Rattus norvegicus Meltf – Melanotransferrin

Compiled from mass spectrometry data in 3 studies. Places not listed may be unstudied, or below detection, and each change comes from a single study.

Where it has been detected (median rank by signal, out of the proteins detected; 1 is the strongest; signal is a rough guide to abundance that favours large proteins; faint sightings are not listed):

- RCS cells [no. 1100 of 3400 (1 study)]
- spinal cord [no. 4300 of 7100 (1 study)]
- neurointermediate lobe of pituitary [no. 4500 of 7000 (1 study)]